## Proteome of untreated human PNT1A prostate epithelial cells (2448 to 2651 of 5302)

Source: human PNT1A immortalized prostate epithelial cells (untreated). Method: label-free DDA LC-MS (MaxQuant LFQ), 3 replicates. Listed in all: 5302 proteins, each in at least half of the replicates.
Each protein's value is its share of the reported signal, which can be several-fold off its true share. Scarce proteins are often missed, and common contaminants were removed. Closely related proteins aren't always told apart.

2448. DDX56	33 ppm
2449. NIP7	33 ppm
2450. CKS1B	33 ppm
2451. CFDP1	33 ppm
2452. STAMBP	33 ppm
2453. WDR26	33 ppm
2454. PBXIP1	33 ppm
2455. YME1L1	33 ppm
2456. MRPL47	33 ppm
2457. NT5DC1	33 ppm
2458. ATP5ME	33 ppm
2459. TRIM32	33 ppm
2460. NOC2L	33 ppm
2461. WDR33	33 ppm
2462. RRS1	33 ppm
2463. LCMT1	33 ppm
2464. MRPS2	33 ppm
2465. VWA8	33 ppm
2466. EEFSEC	33 ppm
2467. PHF3	33 ppm
2468. LEMD2	33 ppm
2469. AFF4	33 ppm
2470. GNB2	33 ppm
2471. NCOR2	33 ppm
2472. TELO2	33 ppm
2473. DBT	33 ppm
2474. RALA	33 ppm
2475. CIP2A	33 ppm
2476. SUZ12	33 ppm
2477. FMR1	33 ppm
2478. NOSIP	33 ppm
2479. IAH1	33 ppm
2480. ABHD16A	32 ppm
2481. TBK1	32 ppm
2482. MRPL27	32 ppm
2483. AGFG1	32 ppm
2484. SCYL1	32 ppm
2485. MCU	32 ppm
2486. ACOT13	32 ppm
2487. ACSL1	32 ppm
2488. MRPL49	32 ppm
2489. RLIG1	32 ppm
2490. INA	32 ppm
2491. PURA	32 ppm
2492. PKN1	32 ppm
2493. GTF3C5	32 ppm
2494. ENOPH1	32 ppm
2495. SDF4	32 ppm
2496. PPP4R2	32 ppm
2497. DHRS7	32 ppm
2498. TMEM128	32 ppm
2499. PIGK	32 ppm
2500. GOPC	32 ppm
2501. NUP37	32 ppm
2502. HNRNPH2	32 ppm
2503. CTR9	32 ppm
2504. PSMB10	32 ppm
2505. IDI1	32 ppm
2506. NDUFS8	32 ppm
2507. TAX1BP3	32 ppm
2508. ABCB7	32 ppm
2509. L2HGDH	32 ppm
2510. SMG8	32 ppm
2511. ARFGAP2	32 ppm
2512. EXOSC6	32 ppm
2513. MED4	32 ppm
2514. ZC3H18	32 ppm
2515. POLA2	32 ppm
2516. DCTD	32 ppm
2517. HGH1	32 ppm
2518. NOP14	32 ppm
2519. FAM83D	32 ppm
2520. MTX1	32 ppm
2521. STRN3	32 ppm
2522. ZRANB2	32 ppm
2523. MRTFB	32 ppm
2524. DTX3L	32 ppm
2525. PDE6D	32 ppm
2526. HS2ST1	32 ppm
2527. SAMD9	32 ppm
2528. ZPR1	32 ppm
2529. RCOR1	32 ppm
2530. ATRX	31 ppm
2531. NCOA5	31 ppm
2532. PPP4R3A	31 ppm
2533. CHMP1A	31 ppm
2534. MARCKSL1	31 ppm, detected in 2 of 3
2535. MFAP1	31 ppm
2536. POLR1C	31 ppm
2537. GALNT7	31 ppm
2538. FNTA	31 ppm
2539. ATP6AP2	31 ppm
2540. MBOAT7	31 ppm
2541. NOL7	31 ppm
2542. DDX52	31 ppm
2543. CHD2	31 ppm
2544. GSK3B	31 ppm
2545. NUMB	31 ppm
2546. SLC25A4	31 ppm
2547. RAB11FIP1	31 ppm
2548. LPCAT1	31 ppm
2549. URM1	31 ppm
2550. EPN1	31 ppm
2551. EXOC5	31 ppm
2552. PHF6	31 ppm
2553. CREBBP	31 ppm
2554. MSH3	31 ppm
2555. BAG5	31 ppm
2556. TPBG	31 ppm
2557. DCUN1D5	31 ppm
2558. ELP3	31 ppm
2559. EIF2B2	31 ppm
2560. RPS6KA5	31 ppm
2561. LSM14A	31 ppm
2562. ARL2	31 ppm
2563. RMDN1	31 ppm
2564. XAB2	31 ppm
2565. NR3C1	31 ppm
2566. MPST	31 ppm
2567. BUD31	31 ppm
2568. INTS3	31 ppm
2569. TERF2IP	31 ppm
2570. MED1	31 ppm
2571. MCAM	31 ppm
2572. UBE3A	31 ppm
2573. MRPS24	31 ppm
2574. STAU2	30 ppm
2575. MMAB	30 ppm
2576. CASP3	30 ppm
2577. NTMT1	30 ppm
2578. EFL1	30 ppm
2579. PMM2	30 ppm
2580. PPP1R18	30 ppm
2581. ARIH1	30 ppm
2582. GINS1	30 ppm
2583. MRPL28	30 ppm
2584. SNAP29	30 ppm
2585. CMSS1	30 ppm
2586. ARPC5L	30 ppm
2587. DDX10	30 ppm
2588. UBE2T	30 ppm
2589. SPECC1L	30 ppm
2590. CHP1	30 ppm
2591. LRRC8A	30 ppm
2592. NEDD4L	30 ppm
2593. HPF1	30 ppm
2594. STXBP3	30 ppm
2595. IFITM3/IFITM1/IFITM2	30 ppm
2596. CDC23	30 ppm
2597. GLRX	30 ppm
2598. PPIE	30 ppm
2599. ATP6V1G1	30 ppm
2600. AAK1	30 ppm
2601. DPY30	30 ppm
2602. CCDC134	30 ppm
2603. NOL10	30 ppm
2604. XRN1	30 ppm
2605. GALE	30 ppm
2606. ASF1B	30 ppm
2607. TYMS	30 ppm
2608. RNF214	30 ppm
2609. FOXK1	30 ppm
2610. METTL16	30 ppm
2611. CENPV	30 ppm
2612. HSPA14	30 ppm
2613. GOLIM4	30 ppm
2614. AATF	30 ppm
2615. ERC1	30 ppm
2616. GAN	30 ppm
2617. VAMP3	30 ppm
2618. ARFGEF2	30 ppm
2619. RPS29	29 ppm
2620. TACC1	29 ppm
2621. MAD2L1	29 ppm
2622. ARHGEF1	29 ppm
2623. COG4	29 ppm
2624. YTHDC2	29 ppm
2625. OPTN	29 ppm
2626. DVL2	29 ppm
2627. RRAS2	29 ppm
2628. DFFA	29 ppm
2629. PARP9	29 ppm
2630. PSMG2	29 ppm
2631. COMMD9	29 ppm
2632. HMBS	29 ppm
2633. GADD45GIP1	29 ppm
2634. LARP4B	29 ppm
2635. NOL11	29 ppm
2636. LAMTOR3	29 ppm
2637. DNAJC2	29 ppm
2638. MEAK7	29 ppm
2639. DNAJB4	29 ppm
2640. TMA7/TMA7B	29 ppm
2641. MRPL22	29 ppm
2642. HSP90AB4P	29 ppm
2643. IDH3G	29 ppm
2644. PCM1	29 ppm
2645. DBR1	29 ppm
2646. UBA5	29 ppm
2647. QRICH1	29 ppm
2648. NFIX	29 ppm
2649. MIX23	29 ppm
2650. MRPS25	29 ppm
2651. SPOUT1	29 ppm